**Proteome of (p)ppGpp-deficient Bacteroides thetaiotaomicron with and without glucokinase (rows 1–241 of 724)**

Bacteroides thetaiotaomicron VPI-5482 that cannot make the stringent-response alarmone (p)ppGpp (ppGpp0) was compared with the same background also lacking the glucokinase RokA. Glucokinase phosphorylates free glucose to glucose-6-phosphate, so its loss forces the cell to rely on other routes for carbon.

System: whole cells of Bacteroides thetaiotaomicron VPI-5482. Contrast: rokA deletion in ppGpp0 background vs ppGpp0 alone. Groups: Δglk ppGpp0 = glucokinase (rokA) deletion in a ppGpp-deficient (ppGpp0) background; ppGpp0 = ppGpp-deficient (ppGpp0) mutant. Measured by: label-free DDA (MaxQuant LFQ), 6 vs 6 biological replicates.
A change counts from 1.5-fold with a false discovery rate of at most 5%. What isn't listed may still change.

Of 2235 proteins tested, 433 were higher and 291 lower in “Δglk ppGpp0” than in “ppGpp0”.

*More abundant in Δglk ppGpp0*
gene	accession	protein name	fold change	consistent replicates
BT_2623	Q8A4H6	Putative alpha-1,6-mannanase	530-fold	6/6
BT_4299	Q89ZS7	Putative cell surface protein	290-fold	6/6
BT_4295	Q89ZT1	Putative chitobiase	280-fold	6/6
BT_4296	Q89ZT0	MscS mechanosensitive ion channel	120-fold	6/6
BT_3024	Q8A3D0	SusC homolog	110-fold	6/6
BT_0461	Q8AAK3	Beta-galactosidase	31-fold	6/6
BT_0656	Q8AA09	RHS repeat protein	25-fold	6/6
BT_4268	Q89ZS9	SusD homolog	25-fold	6/6
BT_2159	Q8A5S9	Putative oxidoreductase	22-fold	6/6
BT_2156	Q8A5T2	Putative sugar phosphate isomerase/epimerase	22-fold	6/6
BT_2627	Q8A4H2	Putative cell surface protein, have conserved domain	22-fold	6/6
BT_1819	Q8A6Q7	Winged helix-turn-helix domain-containing protein	18-fold	6/6
BT_4244	Q89ZX7	Peptidase M60 domain-containing protein	18-fold	6/6
BT_4298	Q89ZS8	SusC homolog	17-fold	6/6
BT_1896	Q8A6I8	Putative cell surface antigen	15-fold	6/6
BT_2620	Q8A4H9	Alpha-glucosidase	15-fold	6/6
BT_2625	Q8A4H4	SusD homolog	15-fold	6/6
BT_2624	Q8A4H5	DUF4361 domain-containing protein	15-fold	6/6
BT_0885	Q8A9D0	Putative cation efflux pump	14-fold	6/6
BT_3566	Q8A1U2	Glycoamylase-like domain-containing protein	13-fold	6/6
BT_2810	Q8A3Z4	Metallophosphoesterase	11-fold	6/6
BT_4050	Q8A0H1	beta-galactosidase (EC 3.2.1.23) (Lactase)	11-fold	6/6
BT_2158	Q8A5T0	Putative dehydrogenase	11-fold	6/6
BT_1573	Q8A7F1	Porin-like protein	10-fold	6/6
BT_3567	Q8A1U1	Periplasmic beta-glucosidase	9.9-fold	6/6
BT_4246	Q89ZX5	SusD homolog	9.8-fold	6/6
susG	Q8A1G3	Alpha-amylase SusG	9.8-fold	6/6
BT_0884	Q8A9D1	Outer membrane efflux protein oprM	9.7-fold	6/6
BT_3568	Q8A1U0	SusD homolog	9.4-fold	6/6
BT_4688	Q89YP3	Transporter	9.4-fold	6/6
BT_0998	Q8A919	Two-component system sensor histidine kinase	9-fold	6/6
BT_3569	Q8A1T9	SusC homolog	8.8-fold	6/6
BT_2806	Q8A3Z8	SusD homolog	8.7-fold	6/6
BT_1066	Q8A7S3	DUF3575 domain-containing protein	8.7-fold	6/6
BT_4488	Q89Z89	DNA-(apurinic or apyrimidinic site) lyase (EC 4.2.99.18)	8.6-fold	6/6
BT_4500	Q89Z77	Fimbrillin family protein	8.5-fold	6/6
BT_0886	Q8A9C9	Putative cation efflux pump	8.1-fold	6/6
BT_2157	Q8A5T1	3-keto-disaccharide hydrolase	8-fold	6/6
BT_4480	Q89Z97	Putative cell surface protein	8-fold	6/6
BT_2570	Q8A4M9	Glutamate decarboxylase (EC 4.1.1.15)	7.8-fold	6/6
BT_1935	Q8A6E9	HEAT repeat domain-containing protein	7.5-fold	6/6
BT_1452	Q8A7S2	Putative outer membrane protein	7.4-fold	6/6
BT_3789	Q8A177	SusD homolog	7.2-fold	6/6
BT_1908	Q8A6H6	Lipoprotein	7-fold	6/6
BT_2450	Q8A4Z7	DUF4382 domain-containing protein	6.9-fold	6/6
glsA	Q8A4M8	Glutaminase	6.7-fold	6/6
BT_1636	Q8A789	Arylsulfatase	6.6-fold	6/6
BT_2267	Q8A5H2	Integrase protein	6.5-fold	6/6
BT_3469	Q8A237	Probable secreted glycosyl hydrolase	6.5-fold	6/6
BT_0955	Q8A962	HlyD_D23 domain-containing protein	6.5-fold	6/6
BT_1259	Q8A8A8	Choloylglycine hydrolase	6.4-fold	6/6
BT_3115	Q8A340	Putative proline dehydrogenase/delta-1-pyrroline-5-carboxylate dehydraogenase	6.4-fold	6/6
BT_2573	Q8A4M6	Glutamate/gamma-aminobutyrate anti-porter	6.3-fold	6/6
BT_0549	Q8AAB6	Putative thioredoxin	6.3-fold	6/6
BT_2626	Q8A4H3	SusC homolog	6.2-fold	6/6
glaB	Q89ZX0	Alpha-1,3-galactosidase B	6-fold	6/6
BT_2086	Q8A600	Choloylglycine hydrolase	5.8-fold	6/6
BT_2751	Q8A452	Neuramindase-like protein	5.7-fold	6/6
BT_0540	Q8AAC5	Putative exopolyphosphatase	5.7-fold	6/6
BT_2758	Q8A445	Phosphate-selective porin O and P	5.6-fold	6/6
BT_2083	Q8A603	Lipocalin-like domain-containing protein	5.6-fold	6/6
BT_0866	Q8A9E9	SusD homolog	5.5-fold	6/6
BT_0954	Q8A963	Putative outer membrane protein	5.5-fold	6/6
BT_1197	Q8A8H0	RNA polymerase ECF-type sigma factor	5.5-fold	6/6
BT_3467	Q8A239	Putatuve glycosylhydrolase	5.3-fold	6/6
BT_0956	Q8A961	ABC transporter permease	5.3-fold	6/6
BT_4081	Q8A0E0	SusC homolog	5.2-fold	6/6
BT_3792	Q8A174	Putative alpha-1,6-mannanase	5.2-fold	6/6
BT_0484	Q8AAI0	SusD homolog	5.2-fold	6/6
BT_4690	Q89YP1	Alpha-amylase	5.2-fold	6/6
BT_3791	Q8A175	Concanavalin A-like lectin/glucanase	5.1-fold	6/6
BT_4713	Q89YL8	Glycoside hydrolase family 29	5-fold	6/6
BT_1330	Q8A844	HdeD family acid-resistance protein	5-fold	6/6
sucC	Q8A9M7	Succinate--CoA ligase [ADP-forming] subunit beta	4.8-fold	6/6
BT_3823	Q8A144	Putative bacterioferritin-related protein	4.7-fold	6/6
BT_0736	Q8A9S9	Uncharacterized transporter BT_0736	4.7-fold	6/6
BT_0735	Q8A9T0	Aspartate decarboxylase AsdA	4.7-fold	6/6
BT_2808	Q8A3Z6	Putative inosine-uridine preferring nucleoside hydrolase	4.6-fold	6/6
BT_1842	Q8A6N5	Alpha-L-fucosidase	4.6-fold	6/6
BT_1971	Q8A6B4	Catalase (EC 1.11.1.6)	4.6-fold	6/6
BT_2807	Q8A3Z7	Glycoside hydrolase, family 35	4.6-fold	6/6
BT_4689	Q89YP2	Pullulanase	4.5-fold	6/6
BT_0757	Q8A9Q8	Beta-galactosidase	4.5-fold	6/6
BT_0460	Q8AAK4	Beta-hexosaminidase	4.4-fold	6/6
BT_2757	Q8A446	L-asparaginase II	4.3-fold	6/6
BT_4754	Q89YH8	Cytosine-specific methyltransferase (EC 2.1.1.37)	4.3-fold	6/6
BT_0445	Q8AAL9	Endoglucanase E (EGE)	4.3-fold	6/6
BT_1218	Q8A8E9	Abasic site processing protein (EC 3.4.-.-)	4.2-fold	6/6
BT_0408	Q8AAQ6	YtxH domain-containing protein	4.2-fold	6/6
BT_0241	Q8AB70	DUF3244 domain-containing protein	4.2-fold	5/5
BT_3737	Q8A1C9	YtxH domain-containing protein	4.2-fold	5/6
sucD	Q8A9M8	Succinate--CoA ligase	4.1-fold	6/6
BT_4458	Q89ZB9	pyridoxal kinase (EC 2.7.1.35)	4.1-fold	6/6
BT_0266	Q8AB45	Galactose-binding-like protein	4-fold	5/5
BT_4054	Q8A0G7	Putative transcriptional regulator	3.9-fold	6/6
BT_1911	Q8A6H3	7-alpha-hydroxysteroid dehydrogenase	3.9-fold	6/6

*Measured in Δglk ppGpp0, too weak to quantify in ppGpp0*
gene	accession	name	replicates detected
BT_1914	Q8A6H0	Thioredoxin	6/6
BT_0805	Q8A9L0	Putative membrane protein	6/6
BT_2463	Q8A4Y4	RNA polymerase ECF-type sigma factor	5/6
BT_3418	Q8A288	Putative thiol:disulfide interchange protein	6/6
BT_3347	Q8A2F8	Quinoprotein amine dehydrogenase	6/6
BT_3026	Q8A3C8	Glycosylhydrolase, putative xylanase	6/6
BT_0786	Q8A9M9	Putative integral membrane protein	5/6
BT_2233	Q8A5K6	DUF4834 family protein	6/6
BT_4481	Q89Z96	Outer membrane protein	6/6
BT_2383	Q8A559	RNA polymerase ECF-type sigma factor	5/6
BT_4082	Q8A0D9	SusD homolog	5/6
BT_3344	Q8A2G1	DUF4973 domain-containing protein	6/6
BT_0440	Q8AAM4	SusD homolog	6/6
BT_0608	Q8AA57	Glycoside transferase family 4	5/6
BT_0525	Q8AAE0	Outer membrane protein	6/6
BT_2243	Q8A5J6	Protein prenyltransferase	6/6
BT_1235	Q8A8D2	AraC-type transcription regulator	6/6
BT_4543	Q89Z34	Putative type I restriction enzyme specificity protein	6/6
BT_3009	Q8A3E5	Beta-glucosidase (Gentiobiase)	6/6
BT_4083	Q8A0D8	DUF4361 domain-containing protein	6/6
BT_2451	Q8A4Z6	Putative pyrogenic exotoxin B	6/6
BT_0845	Q8A9H0	Lipoprotein	5/6
BT_0310	Q8AB02	Lipoate-protein ligase A	5/6
BT_2906	Q8A3P8	Glycosyltransferase WbsX	6/6
BT_3655	Q8A1K6	Arabinosidase	5/6
BT_0761	Q8A9Q4	DUF3352 domain-containing protein	6/6
BT_3046	Q8A3A8	SusC homolog	5/6
BT_4080	Q8A0E1	Putative cell surface protein	5/6
BT_0841	Q8A9H4	Lipoprotein	6/6
BT_4504	Q89Z73	UPF0056 inner membrane protein	5/6
BT_2504	Q8A4U3	DUF4476 domain-containing protein	5/6
BT_0865	Q8A9F0	Putative chitobiase	5/6
BT_0297	Q8AB15	Putative outer membrane lipoprotein silC	5/6
BT_1949	Q8A6D5	DUF2284 domain-containing protein	6/6
BT_0299	Q8AB13	Cation efflux system (AcrB/AcrD/AcrF family)	5/6
BT_4657	Q89YS4	Heparinase III protein	5/6
BT_4741	Q89YJ1	Orphan protein	5/6
BT_4684	Q89YP7	Beta-galactosidase	5/6

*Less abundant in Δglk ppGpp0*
symbol	protein id	name	fold change	consistent replicates
BT_1073	Q8A8U4	DUF4136 domain-containing protein	26-fold	3/3
BT_2365	Q8A577	SusD homolog	9-fold	3/3
BT_2260	Q8A5H9	Outer membrane protein Omp121	8.1-fold	6/6
BT_2259	Q8A5I0	Putative lipoprotein	7.1-fold	6/6
BT_3998	Q8A0M3	GTP pyrophosphokinase	6.5-fold	5/5
BT_0565	Q8AAA0	Putative heat shock protein	6.4-fold	6/6
BT_0680	Q8A9Y5	Cation efflux system protein czcA	6.4-fold	6/6
BT_3080	Q8A375	Cysteine synthase (EC 2.5.1.47)	6.1-fold	6/6
BT_4694	Q89YN7	Cation efflux system protein	6-fold	2/2
BT_0988	Q8A929	Magnesium-transporting ATPase, P-type 1 (EC 7.2.2.14) (Mg(2+) transport ATPase, P-type 1)	5.9-fold	3/3
mnmA1	Q8ABF5	tRNA-specific 2-thiouridylase MnmA 1	5.5-fold	5/6
BT_0678	Q8A9Y7	Cation efflux system protein czcC	5.3-fold	4/4
BT_1916	Q8A6G8	Putative methylmalonyl-CoA decarboxylase biotin	4.4-fold	6/6
BT_2364	Q8A578	SusC homolog	4.3-fold	6/6
BT_4059	Q8A0G2	NADH dehydrogenase I, chain M	4.3-fold	3/3
BT_3769	Q8A197	DUF4890 domain-containing protein	4.3-fold	6/6
BT_0502	Q8AAG3	TonB-dependent outer membrane receptor	4.2-fold	6/6
BT_2402	Q8A542	Phosphoglycerate mutase	4.2-fold	6/6
BT_4649	Q89YT2	DUF4890 domain-containing protein	4.1-fold	6/6
BT_1917	Q8A6G7	Propionyl-CoA carboxylase beta chain	3.9-fold	6/6
BT_0586	Q8AA79	Lipoprotein	3.7-fold	6/6
BT_1915	Q8A6G9	Biotin carboxylase (EC 6.3.4.14) (Acetyl-coenzyme A carboxylase biotin carboxylase subunit A)	3.7-fold	6/6
BT_1074	Q8A8U3	OMP_b-brl domain-containing protein	3.6-fold	2/2
BT_1553	Q8A7H1	SusD homolog	3.6-fold	6/6
BT_0923	Q8A994	Putative periplasmic protein	3.4-fold	6/6
BT_0645	Q8AA20	OMP_b-brl domain-containing protein	3.4-fold	6/6
BT_2401	Q8A543	Threonine synthase (EC 4.2.3.1)	3.4-fold	6/6
BT_0227	Q8AB83	OMP_b-brl domain-containing protein	3.4-fold	6/6
BT_2264	Q8A5H5	Outer membrane protein Omp121	3.4-fold	6/6
BT_2262	Q8A5H7	DUF5012 domain-containing protein	3.3-fold	6/6
BT_1552	Q8A7H2	SusC homolog	3.3-fold	6/6
BT_3413	Q8A292	DUF5723 domain-containing protein	3.3-fold	6/6
BT_0679	Q8A9Y6	Cation efflux system protein czcB	3.2-fold	6/6
BT_4188	Q8A033	Enoyl-[acyl-carrier-protein] reductase	3.1-fold	6/6
rpmC	Q8A484	Large ribosomal subunit protein uL29	3.1-fold	6/6
BT_2263	Q8A5H6	Putative lipoprotein	3-fold	6/6
BT_2676	Q8A4C7	OMP_b-brl domain-containing protein	3-fold	5/5
BT_3181	Q8A2X4	Putative sulfate transporter, permease	3-fold	6/6
BT_0693	Q8A9X2	Putative ABC transport system, membrane protein	3-fold	6/6
nuoC	Q8A0F6	NADH-quinone oxidoreductase subunit C/D	2.9-fold	6/6
BT_0754	Q8A9R1	SusC homolog	2.8-fold	6/6
BT_2076	Q8A610	Acetolactate synthase small subunit (AHAS) (ALS) (EC 2.2.1.6) (Acetohydroxy-acid synthase small subunit)	2.8-fold	5/5
BT_0324	Q8AAY8	DUF4252 domain-containing protein	2.7-fold	2/2
panC	Q89ZR8	Pantothenate synthetase	2.7-fold	6/6
BT_2403	Q8A541	Aspartokinase/homoserine dehydrogenase	2.7-fold	6/6
nuoB	Q8A0F5	NADH-quinone oxidoreductase subunit B	2.7-fold	6/6
BT_1859	Q8A6L8	3-isopropylmalate dehydratase (EC 4.2.1.33)	2.7-fold	6/6
gdhA	P94598	Glutamate dehydrogenase	2.6-fold	6/6
BT_2077	Q8A609	Acetolactate synthase (EC 2.2.1.6)	2.6-fold	6/6
BT_3239	Q8A2R6	SusC homolog	2.6-fold	6/6
BT_2074	Q8A612	Acetohydroxy-acid isomeroreductase	2.6-fold	6/6
BT_1574	Q8A7F0	Putative outer membrane protein	2.5-fold	6/6
BT_4737	Q89YJ4	Pyruvate formate-lyase-activating enzyme (EC 1.97.1.4)	2.5-fold	6/6
BT_0532	Q8AAD3	Anthranilate synthase component I	2.5-fold	6/6
BT_1342	Q8A832	Putative UDP-glucuronic acid epimerase	2.5-fold	6/6
BT_0697	Q8A9W8	Putative phosphatase/phosphohexomutase	2.5-fold	6/6
BT_0695	Q8A9X0	ABC transporter, permease protein	2.4-fold	6/6
BT_0323	Q8AAY9	OMP_b-brl_2 domain-containing protein	2.4-fold	6/6
BT_2472	Q8A4X5	Histone H1	2.4-fold	6/6
groES	Q8A6P7	Co-chaperonin GroES	2.4-fold	6/6
BT_4063	Q8A0F8	NADH dehydrogenase I, chain I	2.4-fold	6/6
BT_1937	Q8A6E7	OMP_b-brl_3 domain-containing protein	2.4-fold	6/6
zwf	Q8A8E6	Glucose-6-phosphate 1-dehydrogenase (G6PD) (EC 1.1.1.49)	2.4-fold	6/6
BT_3841	Q8A130	FKBP-type peptidyl-prolyl cis-transisomerase (Trigger factor)	2.3-fold	6/6
BT_0789	Q8A9M6	Malonyl CoA-acyl carrier protein transacylase (EC 2.3.1.39)	2.3-fold	6/6
grpE	Q8A8C4	Protein GrpE	2.3-fold	6/6
BT_0807	Q8A9K8	DnaK suppressor protein, putative	2.3-fold	6/6
BT_0914a	E7MCA4	DUF4295 domain-containing protein	2.3-fold	6/6
BT_3238	Q8A2R7	SusD homolog	2.3-fold	6/6
BT_3761	Q8A1A5	GNAT family N-acetyltransferase	2.3-fold	3/3
BT_3066	Q8A388	Peptidase M12B domain-containing protein	2.3-fold	5/5
leuA	Q8A6L6	2-isopropylmalate synthase (EC 2.3.3.13) (Alpha-IPM synthase) (Alpha-isopropylmalate synthase)	2.3-fold	6/6
pfkA2	Q8A624	ATP-dependent 6-phosphofructokinase 2	2.3-fold	6/6
BT_0631a	E7MCA2	Winged helix-turn-helix domain-containing protein	2.3-fold	6/6
BT_4005	Q8A0L6	NigD-like protein	2.3-fold	6/6
rpmD	Q8A494	Large ribosomal subunit protein uL30	2.2-fold	6/6
BT_0318	Q8AAZ4	SusD homolog	2.2-fold	6/6
BT_p548222	Q8ABX6	Lipoprotein	2.2-fold	6/6
rplO	Q8A495	Large ribosomal subunit protein uL15	2.2-fold	6/6
BT_1551	Q8A7H3	Peptidase M1A and M12B	2.2-fold	6/6
BT_3235	Q8A2S0	BACON domain-containing protein	2.2-fold	3/3
BT_1403	Q8A7X1	1-deoxy-D-xylulose-5-phosphate synthase (EC 2.2.1.7)	2.2-fold	6/6
BT_0317	Q8AAZ5	SusC homolog	2.2-fold	6/6
BT_3410	Q8A295	UPF0145 protein BT_3410	2.2-fold	6/6
BT_3325	Q8A2I0	Outer membrane protein	2.2-fold	6/6
BT_4472	Q89ZA5	DUF5020 family protein	2.2-fold	2/2
BT_0316	Q8AAZ6	Putative hemin receptor	2.2-fold	6/6
leuC	Q8A6L7	3-isopropylmalate dehydratase large subunit	2.1-fold	6/6
BT_0319	Q8AAZ3	SusD/RagB family nutrient-binding outer membrane lipoprotein	2.1-fold	6/6
BT_2741	Q8A462	Sigma-54 modulation protein	2.1-fold	6/6
greA	Q8A4N4	Transcription elongation factor GreA (Transcript cleavage factor GreA)	2.1-fold	6/6
argR	Q8A1A4	Arginine repressor	2.1-fold	5/5
BT_3237	Q8A2R8	Substrate import-associated zinc metallohydrolase lipoprotein	2.1-fold	6/6
queF	Q8A7G0	NADPH-dependent 7-cyano-7-deazaguanine reductase	2.1-fold	6/6
rpsU	E7MCA7	30S ribosomal protein S21	2.1-fold	6/6
BT_0832	Q8A9I3	phosphoserine phosphatase (EC 3.1.3.3) (O-phosphoserine phosphohydrolase)	2.1-fold	6/6

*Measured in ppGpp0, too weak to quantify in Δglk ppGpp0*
symbol	accession	name	replicates detected
BT_0150	Q8ABG0	Putative ferric aerobactin receptor	6/6
BT_1072	Q8A8U5	DUF4251 domain-containing protein	6/6
BT_2033	Q8A653	SusD homolog	6/6
BT_1009	Q8A908	Dihydroorotate dehydrogenase (quinone) (EC 1.3.5.2) (DHOdehase) (Dihydroorotate oxidase)	6/6
BT_0344	Q8AAW8	DUF4129 domain-containing protein	6/6
BT_0531	Q8AAD4	Anthranilate synthase component II	6/6
BT_0961	Q8A956	Putative TonB-dependent outer membrane receptor	6/6
BT_3373	Q8A2D2	Spermidine n1-acetyltransferase	5/6
BT_2104	Q8A5Y2	ROK family member transcriptional repressor	6/6
BT_1728	Q8A6Z7	RNA polymerase ECF-type sigma factor	5/6
BT_0960	Q8A957	Putative TonB-dependent outer membrane receptor	6/6

Polysaccharide utilization loci dominate the increases, including the BT_2620–BT_2627 and BT_4295–BT_4299 clusters, where an alpha-1,6-mannanase rises over 500-fold. The decreases include several cation efflux components, the BT_1915–BT_1917 carboxylase subunits and some ribosomal proteins and GroES, consistent with a shift in growth state.